# Homo sapiens LEMD3 (Inner nuclear membrane protein Man1) (entries 1 to 233 of 700)

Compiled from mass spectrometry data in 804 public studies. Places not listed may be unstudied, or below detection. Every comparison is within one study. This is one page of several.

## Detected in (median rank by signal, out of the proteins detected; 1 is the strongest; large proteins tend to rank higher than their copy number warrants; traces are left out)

  NCI-H929 cells: #680 of 8500 (1 study)
  OV231 cells: #760 of 7200 (1 study)
  MKN45 cells: #500 of 2400 (1 study)
  PEO1 cells: #840 of 6300 (1 study)
  D283 Med cells: #1100 of 9600 (1 study)
  JJN-3 cells: #1000 of 8400 (1 study)
  SNU-C5 cells (Homo sapiens with Escherichia coli): #1100 of 9100 (1 study)
  SNU-C5 cells: #1100 of 8000 (1 study)
  Huh7 cells (Homo sapiens with Severe acute respiratory syndrome coronavirus 2): #1100 of 7600 (1 study)
  SU.86.86 cells: #1100 of 7900 (1 study)
  urothelial cells (Homo sapiens with BK polyomavirus): #1100 of 7500 (1 study)
  N/TERT-1 keratinocytes: #1100 of 6900 (1 study)
  urothelial cells: #1100 of 7500 (1 study)
  NCI-H1568 cells: #1100 of 7200 (1 study)
  KYSE-270 cells: #1300 of 8300 (1 study)
  Huh7 cells (Homo sapiens with MERS coronavirus): #1200 of 6900 (1 study)
  TT cells: #1300 of 8100 (1 study)
  TIG-3 cells: #1200 of 6700 (1 study)
  Hep3B2.1-7 cells: #1300 of 6600 (1 study)
  cultured breast cell line: #1300 of 6900 (1 study)
  293T cells: #1400 of 7600 (1 study)
  MCF7 and T47D cells: #1400 of 7400 (1 study)
  NUGC-4 cells: #780 of 2300 (1 study)
  fibroblasts (Homo sapiens with Human betaherpesvirus 5): #1300 of 6900 (1 study)
  embryonic stem cells: #1400 of 7100 (6 studies, 1100 to 2700)
  MRC-5 cells (Homo sapiens with Simian adenovirus Y25 with Severe acute respiratory syndrome coronavirus 2): #1300 of 5900 (1 study)
  Calu-3 cells: #1400 of 7400 (2 studies, 750 to 2100)
  MRC-5 cells: #1300 of 5900 (1 study)
  prostate tumor orthograft (Homo sapiens with Mus musculus): #900 of 3000 (1 study)
  OVCAR-3 cells: #1400 of 7300 (3 studies, 1100 to 2100)
  Flp-In T-REx 293 cells: #1500 of 8300 (1 study)
  proximal tubular epithelial cells: #1300 of 6400 (1 study)
  293T cells (Homo sapiens with Severe acute respiratory syndrome coronavirus 2): #1500 of 7600 (1 study)
  iPSC-derived neural cells: #1600 of 8300 (1 study)
  ovarian clear cell carcinoma cells: #1300 of 6100 (1 study)
  LS180 cells: #1800 of 11000 (1 study)
  NCI-H660 cells: #1700 of 9500 (1 study)
  MDA-MB-231-LM2 cells: #1300 of 5600 (1 study)
  lung adenocarcinoma cells: #1500 of 7100 (2 studies, 300 to 2700)
  spleen: #1000 of 3200 (1 study)
  temporal artery: #1200 of 4200 (1 study)
  CHP-212 cells: #810 of 1900 (1 study)
  SCC-25 cells: #1100 of 3300 (1 study)
  LM2 cells: #1600 of 7400 (1 study)
  mesangial cells: #1600 of 6800 (1 study)
  HLE-B3 cells: #1300 of 4600 (1 study)
  RC-K8 cells: #1700 of 7800 (1 study)
  Huh7 cells: #1600 of 7300 (10 studies, middle half 1200 to 2500)
  22Rv1 cells: #1400 of 5200 (7 studies, 800 to 2200)
  renal proximal tubular epithelial cells: #1700 of 7500 (1 study)
  Calu-3 cells (Homo sapiens with Severe acute respiratory syndrome coronavirus 2): #1700 of 7400 (4 studies, 1000 to 2100)
  HFFF-TERT fibroblasts (Homo sapiens with Human betaherpesvirus 5): #1700 of 7000 (2 studies, 1600 to 1700)
  tumor: #1600 of 6200 (1 study)
  KBM-7 cells: #1700 of 7500 (1 study)
  renal proximal tubular epithelial cells (Homo sapiens with BK polyomavirus): #1700 of 7500 (1 study)
  pancreatic ductal adenocarcinoma cells: #760 of 1400 (1 study)
  HCCLM3 cells: #1500 of 5800 (1 study)
  cultured cancer cells: #1800 of 8300 (1 study)
  low-grade serous ovarian carcinoma cell lines: #1500 of 5500 (1 study)
  1BR3-hTERT cells: #1800 of 7400 (1 study)
  HPAC cells: #1600 of 6100 (1 study)
  acute myeloid leukemia cells: #1400 of 4300 (1 study)
  Huh7 cells (Homo sapiens with SARS coronavirus): #1700 of 6500 (1 study)
  NALM-6 cells: #1900 of 8100 (1 study)
  prostate cancer organoids: #1800 of 7100 (1 study)
  1321N1 cells: #2200 of 11000 (1 study)
  K029A cells: #1800 of 6600 (1 study)
  skeletal muscle fibers: #1200 of 3200 (1 study)
  Merkel cell carcinoma xenograft tumor (Homo sapiens with Mus musculus): #2200 of 11000 (1 study)
  fibroblasts (Homo sapiens with human cytomegalovirus): #1800 of 6600 (1 study)
  SK-BR-3 cells: #1600 of 5700 (2 studies, 1500 to 1700)
  Patu-T cells: #1100 of 2800 (1 study)
  KMS-34 cells: #1500 of 4700 (1 study)
  HSC-6 cells: #1200 of 3200 (1 study)
  lentoid bodies: #2100 of 8700 (1 study)
  cervical squamous cell carcinoma cells: #1800 of 6300 (1 study)
  valve interstitial cells: #2000 of 7600 (1 study)
  ARPE-19 cells: #2000 of 8300 (1 study)
  VM-Cub-1 cells: #1100 of 2400 (1 study)
  SCC13 cells: #1500 of 4400 (1 study)
  HT-1080 cells: #2100 of 8200 (3 studies, 1900 to 2600)
  Hs 578T cells: #1700 of 5800 (1 study)
  fibroblasts (Homo sapiens with Murine respirovirus): #2000 of 7300 (1 study)
  A549-hACE2 cells (Homo sapiens with Severe acute respiratory syndrome coronavirus 2): #1900 of 6700 (1 study)
  induced pluripotent stem cells: #2000 of 7700 (15 studies, middle half 1600 to 2400)
  A549-hACE2 cells: #1900 of 6700 (1 study)
  SUM159PT cells: #1700 of 5600 (4 studies, 1600 to 3700)
  gastric cancer cell lines: #2000 of 7500 (1 study)
  AsPC-1 cells: #1900 of 6700 (1 study)
  THP-1 macrophages (Homo sapiens with Vaccinia virus): #2000 of 7200 (1 study)
  dentate gyrus: #1600 of 4900 (1 study)
  A673 cells: #1800 of 5900 (2 studies, 1000 to 2600)
  GSC456 glioblastoma stem cells: #2000 of 7000 (1 study)
  urothelial tumor cells: #1400 of 3700 (1 study)
  SKOV3-IP1 cells: #1900 of 6300 (1 study)
  KM12 cells: #1800 of 5500 (2 studies, 1600 to 2000)
  giant cell tumor of bone cells: #2000 of 7000 (1 study)
  brain organoids (Homo sapiens with Oropouche virus): #1700 of 5200 (1 study)
  SaOS-2 cells: #2000 of 7000 (1 study)
  HFE145 cells: #1200 of 2400 (1 study)
  HL-60 cells: #1800 of 5700 (3 studies, 1600 to 2500)
  iPSC-derived neuronal cells: #2100 of 7600 (1 study)
  HFFF2 cells: #2000 of 6700 (1 study)
  fibroblasts: #2000 of 6800 (5 studies, 1500 to 2800)
  kidney organoids: #1600 of 4200 (1 study)
  A549 cells (Homo sapiens with Simian adenovirus Y25 with Severe acute respiratory syndrome coronavirus 2): #2000 of 6400 (1 study)
  MDA-MB-435 cells: #1100 of 2000 (1 study)
  MCF10A cells: #2000 of 6800 (6 studies, 1400 to 2500)
  HSMM-C3 cells: #1600 of 4100 (1 study)
  JeKo-1 cells: #1800 of 5500 (1 study)
  testis: #1900 of 5700 (1 study)
  hESC-derived organoids: #2100 of 7200 (1 study)
  bladder cancer cell lines: #1700 of 4900 (1 study)
  iPSC-derived endothelial cells: #2100 of 6700 (1 study)
  LS1034 cells: #2200 of 7900 (1 study)
  T47D cells: #1900 of 5600 (5 studies, 1100 to 2700)
  T-REx-293 cells: #2100 of 7100 (2 studies, 1600 to 2600)
  SNU-423 cells: #2000 of 6600 (1 study)
  bronchial epithelial cells (Homo sapiens with Severe acute respiratory syndrome-related coronavirus): #1900 of 5400 (1 study)
  HT-29 cells: #2200 of 7500 (5 studies, 1700 to 2900)
  bronchial epithelial cells: #1900 of 5500 (1 study)
  bronchial epithelial cells (Homo sapiens with Severe acute respiratory syndrome coronavirus 2): #1900 of 5400 (1 study)
  skin tumor: #2100 of 6500 (1 study)
  HFFF-TERT fibroblasts (Homo sapiens with Vaccinia virus): #2100 of 6900 (2 studies, 1300 to 3000)
  KM12L4a cells: #1900 of 5600 (1 study)
  cancer cell lines: #2100 of 6900 (2 studies, 1700 to 2500)
  RD cells: #2300 of 7700 (2 studies, 1900 to 2600)
  naive pluripotent stem cells: #1700 of 4300 (1 study)
  CuFi-5 cells: #1600 of 3700 (1 study)
  prostate cancer cells: #2400 of 8400 (2 studies, 1800 to 2900)
  HFFF-TERT fibroblasts: #2200 of 6900 (2 studies, 1300 to 3000)
  QBI-293 cells: #2200 of 7000 (1 study)
  MD55A3 cells: #2300 of 7700 (1 study)
  iPSC-derived cardiac cells: #2200 of 6800 (1 study)
  hTERT RPE-1 cells: #2200 of 7100 (3 studies, 1900 to 5300)
  MEL202 R625G-DEG cells: #2400 of 7900 (1 study)
  urothelial tumoroids: #1600 of 3800 (1 study)
  HaCaT cells: #2200 of 7100 (4 studies, 2100 to 2500)
  cancer-associated fibroblasts: #2200 of 6700 (2 studies, 1900 to 2500)
  NB1 cells: #2400 of 8300 (2 studies, 2300 to 2600)
  CD8+ CAR-T cells: #2100 of 6400 (1 study)
  DKFZ-BT66 cells: #2000 of 5700 (1 study)
  HCT116 cells: #2000 of 5700 (29 studies, middle half 1800 to 2400)
  BT-20 cells: #2100 of 6000 (2 studies)
  T24 cells: #2400 of 7700 (2 studies, 2100 to 2600)
  OV81.2 cells: #2300 of 7200 (1 study)
  CD34+ hematopoietic stem/progenitor cells: #2300 of 7000 (1 study)
  SK-MEL-28 cells: #2800 of 11000 (1 study)
  synovial membrane: #2300 of 7000 (1 study)
  astrocytes (Homo sapiens with Severe acute respiratory syndrome coronavirus 2): #2100 of 5600 (1 study)
  COR-L24 cells: #2500 of 8500 (1 study)
  HFFF2 cells (Homo sapiens with Human betaherpesvirus 5): #2300 of 6800 (1 study)
  ovarian tumor: #2400 of 7300 (3 studies, 1400 to 2800)
  DKFZ-BT40 cells: #2100 of 5600 (1 study)
  HaCaT cells (Homo sapiens with Human alphaherpesvirus 1): #2100 of 5800 (1 study)
  DAOY cells: #2300 of 7000 (1 study)
  HUVEC-CS cells: #2200 of 5900 (1 study)
  bile duct: #1900 of 4600 (1 study)
  SW480 and SW620 cells: #1700 of 3700 (1 study)
  TEX cells: #2300 of 6800 (1 study)
  Caco-2 cells (Homo sapiens with Severe acute respiratory syndrome coronavirus 2): #2000 of 5100 (4 studies, 1700 to 2700)
  bronchoalveolar lavage fluid: #1900 of 4600 (1 study)
  oral squamous cell carcinoma tissue: #1200 of 1700 (1 study)
  astrocytes (Homo sapiens with Human immunodeficiency virus 1 with Severe acute respiratory syndrome coronavirus 2): #2100 of 5600 (1 study)
  kidney tubular epithelial cells: #2700 of 9200 (1 study)
  EBC-1 cells: #2400 of 7100 (1 study)
  HEK293 cells: #2300 of 6600 (39 studies, middle half 1800 to 2900)
  lung: #2400 of 7300 (4 studies, 2000 to 3800)
  GP2d cells: #2300 of 6200 (1 study)
  hepatic stellate cells: #2300 of 6400 (1 study)
  MDA-MB-468 cells: #2200 of 6200 (4 studies, 1600 to 2800)
  HFF-1 cells: #2400 of 7200 (2 studies, 2100 to 2700)
  Panc 10.05 cells: #2100 of 5500 (1 study)
  OVCAR-8 cells: #2300 of 6300 (2 studies, 1700 to 2800)
  tonsil: #2000 of 5000 (1 study)
  Ishikawa cells: #2100 of 5400 (2 studies, 1600 to 2700)
  PSN1 cells: #2700 of 8900 (1 study)
  esophagus: #2200 of 5800 (3 studies, 1600 to 2600)
  A549 cells (Homo sapiens with Human adenovirus C serotype 5): #2200 of 5600 (1 study)
  A375R cells: #2200 of 5600 (1 study)
  colorectal cancer organoids: #2300 of 6200 (3 studies, 1600 to 3400)
  synovial fibroblasts: #2200 of 6000 (1 study)
  ERα-CALUX cells: #2000 of 4700 (1 study)
  mammary xenograft tumor (Homo sapiens with Mus musculus): #2600 of 8100 (1 study)
  BxPC-3 cells: #1700 of 3400 (2 studies)
  CD4+ T cells: #2600 of 7700 (2 studies, 1600 to 3500)
  occipital artery: #1900 of 4200 (1 study)
  LGG275 astrocytoma cells: #2100 of 5300 (1 study)
  Ewing sarcoma cells: #2500 of 7300 (1 study)
  AML blasts: #2200 of 5800 (2 studies, 1700 to 2800)
  MKN cells: #1400 of 2200 (1 study)
  intestine: #1500 of 2600 (1 study)
  RH36 cells: #1900 of 4300 (1 study)
  astrocytes: #2200 of 5600 (1 study)
  HFF-1 cells (Homo sapiens with Human betaherpesvirus 5): #2100 of 5100 (1 study)
  Caco-2 cells: #2300 of 6000 (4 studies, 1600 to 2500)
  pericytes: #2400 of 6500 (1 study)
  bone marrow mesenchymal stem cells: #2500 of 7100 (1 study)
  HMC3 cells: #2700 of 8100 (2 studies, 2000 to 3400)
  BT-474 cells: #2400 of 6100 (3 studies, 1500 to 3200)
  skin fibroblasts: #2000 of 4300 (6 studies, 1200 to 2600)
  pericytes (Homo sapiens with Severe acute respiratory syndrome coronavirus 2): #2500 of 6500 (1 study)
  HEK293T cells: #2400 of 6200 (29 studies, middle half 1500 to 3000)
  OE33 cells: #2100 of 4600 (2 studies)
  A375 cells: #2500 of 6400 (8 studies, middle half 1900 to 3000)
  peripheral blood AML blasts: #2300 of 5500 (1 study)
  pericytes (Homo sapiens with Human immunodeficiency virus 1 with Severe acute respiratory syndrome coronavirus 2): #2500 of 6500 (1 study)
  LM3 cells: #2300 of 5300 (1 study)
  osteosarcoma cells: #2600 of 7100 (1 study)
  organotypic epidermis: #2600 of 6700 (1 study)
  iPSC-derived astrocytes: #2600 of 6900 (2 studies, 1600 to 3700)
  pancreatic cancer cell lines: #1900 of 3500 (1 study)
  iPS cells: #2700 of 7100 (2 studies, 2400 to 2900)
  MOLM-13 cells: #2800 of 7600 (2 studies, 2500 to 3000)
  HBEC3-KT cells: #2100 of 4600 (1 study)
  neurons: #2400 of 5800 (1 study)
  LNCaP cells: #2500 of 6100 (6 studies, 560 to 3100)
  MDA-MB-231 cells: #2400 of 5600 (21 studies, middle half 1900 to 2800)
  cardiac organoids: #2300 of 5200 (2 studies, 2200 to 2400)
  embryoid bodies: #2700 of 7200 (1 study)
  iPSC-derived astrocytes (Homo sapiens with JC polyomavirus): #2800 of 7600 (1 study)
  midbrain organoids: #2500 of 6300 (1 study)
  MCF-7 cells: #2600 of 6400 (19 studies, middle half 2200 to 2800)
  U2OS cells: #2700 of 7000 (10 studies, middle half 2000 to 3100)
  trophectoderm stem cells: #1800 of 3000 (1 study)
  RKO cells: #2500 of 5900 (7 studies, 1400 to 3100)
  foreskin fibroblasts: #2700 of 7200 (1 study)
  oral squamous cell carcinoma: #2200 of 4600 (1 study)
  CD4+ CAR-T cells: #2300 of 5100 (1 study)
  ML-2 cells: #2500 of 5800 (1 study)
  H4 cells: #2300 of 5100 (1 study)
  OCI-AML3 cells: #2300 of 5200 (2 studies, 1700 to 3000)
  OECM-1 cells: #2700 of 6700 (1 study)